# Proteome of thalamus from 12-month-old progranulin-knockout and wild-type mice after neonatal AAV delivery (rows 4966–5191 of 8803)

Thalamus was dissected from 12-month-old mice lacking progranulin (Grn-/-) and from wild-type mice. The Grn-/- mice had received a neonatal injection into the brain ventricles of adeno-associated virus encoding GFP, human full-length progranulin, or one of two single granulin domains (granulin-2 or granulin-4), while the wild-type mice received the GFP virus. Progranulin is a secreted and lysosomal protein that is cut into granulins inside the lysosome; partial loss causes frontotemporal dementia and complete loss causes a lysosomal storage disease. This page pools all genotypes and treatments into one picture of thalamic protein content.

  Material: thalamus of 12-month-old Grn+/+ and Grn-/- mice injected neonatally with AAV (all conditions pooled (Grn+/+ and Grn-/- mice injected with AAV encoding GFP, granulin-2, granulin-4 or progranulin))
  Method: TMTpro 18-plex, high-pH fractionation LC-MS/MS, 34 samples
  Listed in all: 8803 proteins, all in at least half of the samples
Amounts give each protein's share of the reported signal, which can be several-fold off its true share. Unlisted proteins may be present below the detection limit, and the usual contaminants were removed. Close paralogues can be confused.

| gene | protein id | protein | amount (ppm) |
| --- | --- | --- | --- |
| Ccdc85b | Q6PDY0 | Coiled-coil domain-containing protein 85B | 26 |
| Slc27a2 | O35488 | Long-chain fatty acid transport protein 2 | 26 |
| Nrn1 | A0A286YCW7 | Neuritin | 26 |
| Eloa | Q8CB77 | Elongin-A | 26 |
| Trip4 | Q9QXN3 | Activating signal cointegrator 1 | 26 |
| Usp35 | M0QWN7 | Ubiquitin-specific peptidase 35 | 26 |
| Mmgt1 | Q8K273 | ER membrane protein complex subunit 5 | 26 |
| Adcy6 | A0A2I3BRC5 | Adenylate cyclase type 6 | 26 |
| Pnkp | Q9JLV6 | Bifunctional polynucleotide phosphatase/kinase | 26 |
| Rab33b | Q3TCY0 | Uncharacterized protein | 26 |
| Jpt2 | Q3TJZ7 | Uncharacterized protein | 26 |
| Nrsn1 | P97799 | Neurensin-1 | 26 |
| Ppcdc | Q8BZB2 | Phosphopantothenoylcysteine decarboxylase | 26 |
| Slc12a4 | Q3UDQ8 | Uncharacterized protein | 26 |
| Ostf1 | A0A494BA97 | Osteoclast-stimulating factor 1 | 26 |
| Mapkap1 | Q8BKH7 | Target of rapamycin complex 2 subunit MAPKAP1 | 26 |
| Mapk8ip2 | Q6PIT2 | Mitogen-activated protein kinase 8 interacting protein 2 | 26 |
| Abcc1 | O35379 | Multidrug resistance-associated protein 1 | 26 |
| Nsg2 | P47759 | Neuronal vesicle trafficking-associated protein 2 | 26 |
| S100a11 | P50543 | Protein S100-A11 | 26 |
| Fbxl15 | Q91W61 | F-box/LRR-repeat protein 15 | 26 |
| Ano3 | A2AHL1 | Anoctamin-3 | 26 |
| Rnf126 | Q91YL2 | E3 ubiquitin-protein ligase RNF126 | 26 |
| Pcid2 | Q8BFV2 | PCI domain-containing protein 2 | 26 |
| Mfsd4a | Q6PDC8 | Major facilitator superfamily domain-containing protein 4A | 25 |
| Cog2 | Q921L5 | Conserved oligomeric Golgi complex subunit 2 | 25 |
| Zbed5 | D3Z5B1 | Zinc finger, BED type-containing 5 | 25 |
| Mrps16 | Q9CPX7 | Small ribosomal subunit protein bS16m | 25 |
| Ednrb | P48302 | Endothelin receptor type B | 25 |
| P4ha1 | Q60715 | Prolyl 4-hydroxylase subunit alpha-1 | 25 |
| P2rx7 | C8YIX4 | P2X purinoceptor | 25 |
| Sugp1 | Q8CH02 | SURP and G-patch domain-containing protein 1 | 25 |
| Coq10a | A0A1W2P7J1 | Coenzyme Q10A | 25 |
| Usp54 | Q8BL06 | Ubiquitin carboxyl-terminal hydrolase 54 | 25 |
| Unc45a | A0A5K1VVS7 | Protein unc-45 homolog A | 25 |
| Tp53bp2 | Q8CG79 | Apoptosis-stimulating of p53 protein 2 | 25 |
| Prmt3 | Q922H1 | Protein arginine N-methyltransferase 3 | 25 |
| Gtf2f2 | Q8R0A0 | General transcription factor IIF subunit 2 | 25 |
| Nat8l | A0A0R4J0R4 | N-acetylaspartate synthetase | 25 |
| Borcs5 | E9Q2W8 | BLOC-1-related complex subunit 5 | 25 |
| Dusp23 | Q6NT99 | Dual specificity protein phosphatase 23 | 25 |
| Unk | Q8BL48 | RING finger protein unkempt homolog | 25 |
| Atp9b | A0A286YCV0 | Phospholipid-transporting ATPase | 25 |
| Lsm7 | Q9CQQ8 | U6 snRNA-associated Sm-like protein LSm7 | 25 |
| Coq3 | Q3UQM8 | Ubiquinone biosynthesis O-methyltransferase, mitochondrial | 25 |
| Mrps24 | Q9CQV5 | Small ribosomal subunit protein uS3m | 25 |
| Commd6 | Q3V4B5 | COMM domain-containing protein 6 | 25 |
| Naa50 | Q6PGB6 | N-alpha-acetyltransferase 50 | 25 |
| Mfap1a | C0HKD8 | Microfibrillar-associated protein 1A | 25 |
| Cdc42ep1 | Q91W92 | Cdc42 effector protein 1 | 25 |
| Pdcd4 | Q61823 | Programmed cell death protein 4 | 25 |
| Ccdc85c | E9Q6B2 | Coiled-coil domain-containing protein 85C | 25 |
| Larp4 | G3X9Q6 | La-related protein 4 | 25 |
| Vasp | P70460 | Vasodilator-stimulated phosphoprotein | 25 |
| Stn1 | Q8K2X3 | CST complex subunit STN1 | 25 |
| Cmc2 | Q8K199 | COX assembly mitochondrial protein 2 homolog | 25 |
| Ythdc1 | E9Q5K9 | YTH domain-containing protein 1 | 25 |
| Mocs2 | F6ZGI7 | Molybdopterin synthase sulfur carrier subunit | 25 |
| Nyap1 | Q6PFX7 | Neuronal tyrosine-phosphorylated phosphoinositide-3-kinase adapter 1 | 25 |
| Azi2 | Q9QYP6 | 5-azacytidine-induced protein 2 | 25 |
| Elovl4 | Q9EQC4 | Very long chain fatty acid elongase 4 | 25 |
| Romo1 | P60603 | Reactive oxygen species modulator 1 | 25 |
| Pex1 | Q5BL07 | Peroxisomal ATPase PEX1 | 25 |
| Tle5 | B7ZNK7 | Aes protein | 25 |
| Mrpl50 | Q8VDT9 | Large ribosomal subunit protein mL50 | 25 |
| Tubal3 | Q3UX10 | Tubulin alpha chain-like 3 | 25 |
| Sdc4 | Q3UKZ1 | Syndecan | 25 |
| Bloc1s1 | D3YVM8 | Biogenesis of lysosome-related organelles complex 1 subunit 1 | 25 |
| Pttg1ip | Q8R143 | Pituitary tumor-transforming gene 1 protein-interacting protein | 25 |
| Tmlhe | Q91ZE0 | Trimethyllysine dioxygenase, mitochondrial | 25 |
| Mrpl16 | Q99N93 | Large ribosomal subunit protein uL16m | 25 |
| Lgi4 | Q8K1S1 | Leucine-rich repeat LGI family member 4 | 25 |
| Grb10 | Q5SUW3 | Growth factor receptor-bound protein 10 | 25 |
| Snrpb2 | Q9CQI7 | U2 small nuclear ribonucleoprotein B'' | 25 |
| Rgs8 | D3Z289 | Regulator of G-protein-signaling 8 | 25 |
| Clvs2 | Q8BG92 | Clavesin-2 | 25 |
| Dhrs13 | Q5SS80 | Dehydrogenase/reductase SDR family member 13 | 25 |
| Mrpl22 | Q8BU88 | Large ribosomal subunit protein uL22m | 25 |
| Foxred1 | Q3TQB2 | FAD-dependent oxidoreductase domain-containing protein 1 | 25 |
| H1-1 | P43275 | Histone H1.1 | 25 |
| Chrm4 | P32211 | Muscarinic acetylcholine receptor M4 | 25 |
| Usp13 | Q5BKP2 | Ubiquitin carboxyl-terminal hydrolase 13 | 25 |
| Znf598 | Q80YR4 | E3 ubiquitin-protein ligase ZNF598 | 25 |
| Cacng4 | Q9JJV4 | Voltage-dependent calcium channel gamma-4 subunit | 25 |
| Paf1 | Q8K2T8 | RNA polymerase II-associated factor 1 homolog | 25 |
| Bdh2 | Q8JZV9 | Dehydrogenase/reductase SDR family member 6 | 25 |
| Col4a1 | P02463 | Collagen alpha-1(IV) chain | 25 |
| Fam168a | Q8BGZ2 | Protein FAM168A | 25 |
| Pde8b | E9Q4S1 | High affinity cAMP-specific and IBMX-insensitive 3',5'-cyclic phosphodiesterase 8B | 25 |
| Dpf2 | D3Z5N6 | Zinc finger protein ubi-d4 | 25 |
| Custos | Q3UY34 | Protein CUSTOS | 25 |
| Ppp1r11 | G3UZ30 | E3 ubiquitin-protein ligase PPP1R11 | 25 |
| Lsm5 | P62322 | U6 snRNA-associated Sm-like protein LSm5 | 25 |
| Pex11b | Q9Z210 | Peroxisomal membrane protein 11B | 25 |
| Lrrc8d | Q8BGR2 | Volume-regulated anion channel subunit LRRC8D | 25 |
| Cnot9 | Q9JKY0 | CCR4-NOT transcription complex subunit 9 | 25 |
| Cdk17 | Q8K0D0 | Cyclin-dependent kinase 17 | 25 |
| Rwdd4 | Q9CPR1 | RWD domain-containing protein 4 | 25 |
| Wwc2 | Q6NXJ0 | Protein WWC2 | 25 |
| Atf2 | P16951 | Cyclic AMP-dependent transcription factor ATF-2 | 25 |
| Slc20a1 | Q61609 | Sodium-dependent phosphate transporter 1 | 25 |
| Ptp4a2 | O70274 | Protein tyrosine phosphatase type IVA 2 | 25 |
| Gls2 | Q571F8 | Glutaminase liver isoform, mitochondrial | 25 |
| Fdx1 | Q4FZG2 | Fdx1 protein | 25 |
| Zmym2 | Q9CU65 | Zinc finger MYM-type protein 2 | 25 |
| Fbxw11 | Q8CHD5 | MKIAA0696 protein | 25 |
| Fig4 | Q3TA31 | SAC domain-containing protein | 24 |
| Klhl9 | Q8C7P1 | BTB domain-containing protein | 24 |
| Dpy30 | Q99LT0 | Protein dpy-30 homolog | 24 |
| Polr2m | Q6P6I6 | DNA-directed RNA polymerase II subunit GRINL1A | 24 |
| Trak1 | A0A5F8MPD8 | Trafficking kinesin-binding protein 1 | 24 |
| Mob1b | Q8BPB0 | MOB kinase activator 1B | 24 |
| Fam171a1 | A2ATL0 | Family with sequence similarity 171, member A1 | 24 |
| Cux1 | H3BJN3 | Protein CASP | 24 |
| Nup37 | Q9CWU9 | Nucleoporin Nup37 | 24 |
| Ptpru | B1AUH1 | Receptor-type tyrosine-protein phosphatase U | 24 |
| Ttc9b | Q9D6E4 | Tetratricopeptide repeat protein 9B | 24 |
| Atp6v1g1 | Q9CR51 | V-type proton ATPase subunit G 1 | 24 |
| Plppr2 | A0A087WQF0 | Phospholipid phosphatase-related protein type 2 | 24 |
| Serpina1b | P22599 | Alpha-1-antitrypsin 1-2 | 24 |
| gag-pol | Q1W5W7 | Putative gag-pol protein | 24 |
| Tlcd4 | Q8CGF5 | TLC domain-containing protein 4 | 24 |
| Atpaf2 | Q91YY4 | ATP synthase mitochondrial F1 complex assembly factor 2 | 24 |
| Tmub1 | Q9JMG3 | Transmembrane and ubiquitin-like domain-containing protein 1 | 24 |
| Phyh | O35386 | Phytanoyl-CoA dioxygenase, peroxisomal | 24 |
| Cmc1 | Q9CVE7 | COX assembly mitochondrial protein | 24 |
| Bnip3 | O55003 | BCL2/adenovirus E1B 19 kDa protein-interacting protein 3 | 24 |
| Igfbp5 | Q07079 | Insulin-like growth factor-binding protein 5 | 24 |
| Fkbp9 | Q9Z247 | Peptidyl-prolyl cis-trans isomerase FKBP9 | 24 |
| Aagab | Q8R2R3 | Alpha- and gamma-adaptin-binding protein p34 | 24 |
| Rprd1a | Q8VDS4 | Regulation of nuclear pre-mRNA domain-containing protein 1A | 24 |
| Plxna3 | P70208 | Plexin-A3 | 24 |
| Cbln4 | Q8BME9 | Cerebellin-4 | 24 |
| A2m | Q6GQT1 | Alpha-2-macroglobulin-P | 24 |
| Agbl4 | E4W7Y4 | Cytosolic carboxypeptidase 6 | 24 |
| Ghdc | Q3UXS5 | Uncharacterized protein | 24 |
| Unc5b | Q8K1S3 | Netrin receptor UNC5B | 24 |
| Ascc3 | E9PZJ8 | Activating signal cointegrator 1 complex subunit 3 | 24 |
| Zfand2b | A0A087WPF5 | AN1-type zinc finger protein 2B | 24 |
| Hypk | Q9CR41 | Huntingtin-interacting protein K | 24 |
| Rgs10 | Q9CQE5 | Regulator of G-protein signaling 10 | 24 |
| Cox15 | Q8BJ03 | Heme A synthase COX15 | 24 |
| Ttbk2 | Q3UVR3 | Tau-tubulin kinase 2 | 24 |
| Cd2bp2 | Q3U4A3 | GYF domain-containing protein | 24 |
| Cog8 | Q3U5F9 | Conserved oligomeric Golgi complex subunit 8 | 24 |
| Mrps2 | Q924T2 | Small ribosomal subunit protein uS2m | 24 |
| Snx13 | E9QNG6 | Sorting nexin-13 | 24 |
| Mt1 | P02802 | Metallothionein-1 | 24 |
| Ubac2 | Q8R1K1 | Ubiquitin-associated domain-containing protein 2 | 24 |
| Ubp1 | Q811S7 | Upstream-binding protein 1 | 24 |
| Nos1ap | Q9D3A8 | Carboxyl-terminal PDZ ligand of neuronal nitric oxide synthase protein | 24 |
| Dad1 | P61804 | Dolichyl-diphosphooligosaccharide--protein glycosyltransferase subunit DAD1 | 24 |
| Cobl | Q5NBX1 | Protein cordon-bleu | 24 |
| Amdhd2 | F7CUP3 | N-acetylglucosamine-6-phosphate deacetylase | 24 |
| Retreg1 | Q8VE91 | Reticulophagy regulator 1 | 24 |
| Sh2d3c | Q9QZS8 | SH2 domain-containing protein 3C | 24 |
| Arl5a | Q80ZU0 | ADP-ribosylation factor-like protein 5A | 24 |
| Taok3 | Q8BYC6 | Serine/threonine-protein kinase TAO3 | 24 |
| Stom | P54116 | Stomatin | 24 |
| Zswim8 | B7ZWK9 | 2310021P13Rik protein | 24 |
| Arhgap24 | G3X9N1 | Rho GTPase-activating protein 24 | 24 |
| Uba52 | P62984 | Ubiquitin-ribosomal protein eL40 fusion protein | 24 |
| Tubgcp4 | Q9D4F8 | Gamma-tubulin complex component 4 | 24 |
| Prr7 | Q3V0I2 | Proline-rich protein 7 | 24 |
| Dtx3 | Q80V91 | Probable E3 ubiquitin-protein ligase DTX3 | 24 |
| Tyw5 | A2RSX7 | tRNA wybutosine-synthesizing protein 5 | 24 |
| Clcn2 | Q3TBI1 | Chloride channel protein | 24 |
| Fbxl4 | Q8BH70 | F-box/LRR-repeat protein 4 | 24 |
| Ankrd50 | F7BE84 | Ankyrin repeat domain 50 | 24 |
| Rapgef6 | B2RUJ6 | Rap guanine nucleotide exchange factor (GEF) 6 | 24 |
| Abca9 | Q8K449 | ATP-binding cassette sub-family A member 9 | 24 |
| Cyth3 | Q3TGW1 | Uncharacterized protein | 24 |
| Q9CYS6 | Q9CYS6 | Uncharacterized protein C2orf72 homolog | 24 |
| P4htm | Q8BG58 | Transmembrane prolyl 4-hydroxylase | 24 |
| Sowahc | Q8C0J6 | Ankyrin repeat domain-containing protein SOWAHC | 24 |
| Tcf20 | Q9EPQ8 | Transcription factor 20 | 24 |
| Pag1 | Q3U1F9 | Phosphoprotein associated with glycosphingolipid-enriched microdomains 1 | 24 |
| Vezt | D3Z4E6 | Vezatin | 24 |
| Ahsa2 | Q8N9S3 | Activator of 90 kDa heat shock protein ATPase homolog 2 | 24 |
| Mycbp | Q9EQS3 | c-Myc-binding protein | 24 |
| Gla | P51569 | Alpha-galactosidase A | 24 |
| Cdk11b | P24788 | Cyclin-dependent kinase 11B | 24 |
| Plek | Q8C6F4 | Uncharacterized protein | 24 |
| Serpina3n | G3X8T9 | Serine protease inhibitor A3N | 24 |
| Mdn1 | J3QMC5 | Midasin | 24 |
| Mrpl54 | Q9CPW3 | Large ribosomal subunit protein mL54 | 24 |
| Nup35 | Q8R4R6 | Nucleoporin NUP35 | 23 |
| Mrpl49 | Q9CQ40 | Large ribosomal subunit protein mL49 | 23 |
| Bcas2 | Q9D287 | Pre-mRNA-splicing factor SPF27 | 23 |
| Prcc | Q9EQC8 | Papillary Renal Cell carcinoma (Translocation-associated) | 23 |
| Zmynd8 | A2A484 | Zinc finger, MYND-type-containing 8 | 23 |
| Hsd17b7 | O88736 | 3-keto-steroid reductase/17-beta-hydroxysteroid dehydrogenase 7 | 23 |
| Tsc22d3 | B1AVF2 | TSC22 domain family protein 3 | 23 |
| Sdf2l1 | Q9ESP1 | Stromal cell-derived factor 2-like protein 1 | 23 |
| Ptgs1 | Q3TJN9 | Uncharacterized protein | 23 |
| Palm3 | A2TJV2 | Paralemmin-3 | 23 |
| Mapda | Q80SY6 | N6-Methyl-AMP deaminase | 23 |
| Entpd6 | Q3U0P5 | Ectonucleoside triphosphate diphosphohydrolase 6 | 23 |
| Rbbp7 | Q60973 | Histone-binding protein RBBP7 | 23 |
| Lsm11 | Q8BUV6 | U7 snRNA-associated Sm-like protein LSm11 | 23 |
| Ssr4 | Q9D8L3 | Signal sequence receptor, delta | 23 |
| Tex264 | E9Q137 | Testis-expressed protein 264 homolog | 23 |
| Neto2 | Q8BNJ6 | Neuropilin and tolloid-like protein 2 | 23 |
| Sec61a1 | P61620 | Protein transport protein Sec61 subunit alpha isoform 1 | 23 |
| Rgs20 | E9Q720 | Regulator of G-protein-signaling 20 | 23 |
| Tmem178a | Q9CZ16 | Transmembrane protein 178A | 23 |
| Tfcp2 | A0A2R8VKI7 | Alpha-globin transcription factor CP2 | 23 |
| Pdyn | Q3UZW2 | Uncharacterized protein | 23 |
| Tab1 | Q8CF89 | TGF-beta-activated kinase 1 and MAP3K7-binding protein 1 | 23 |
| Wdr59 | Q8C0M0 | GATOR2 complex protein WDR59 | 23 |
| Rsl1d1 | Q3TS64 | Uncharacterized protein | 23 |
| Caskin2 | Q8VHK1 | Caskin-2 | 23 |
| Sh3d19 | A0A571BEF4 | SH3 domain-containing protein 19 | 23 |
| Pqbp1 | Q91VJ5 | Polyglutamine-binding protein 1 | 23 |
| Smndc1 | Q8BGT7 | Survival of motor neuron-related-splicing factor 30 | 23 |
| Dcaf11 | Q3UD98 | DDB1- and CUL4-associated factor 11 | 23 |
| Gca | Q8VC88 | Grancalcin | 23 |
| Ppp3cc | P48455 | Serine/threonine-protein phosphatase 2B catalytic subunit gamma isoform | 23 |
| Gtpbp4 | Q99ME9 | GTP-binding protein 4 | 23 |
| Syt13 | Q9EQT6 | Synaptotagmin-13 | 23 |
| Mpc1 | P63030 | Mitochondrial pyruvate carrier 1 | 23 |
| Myrip | Q8K3I4 | Rab effector MyRIP | 23 |
| Rrm1 | Q6NZB3 | Ribonucleoside-diphosphate reductase | 23 |
| Ccp110 | Q7TSH4 | Centriolar coiled-coil protein of 110 kDa | 23 |
| Fmo1 | P50285 | Flavin-containing monooxygenase 1 | 23 |
| Rsf1 | E9PWW9 | Remodeling and spacing factor 1 | 23 |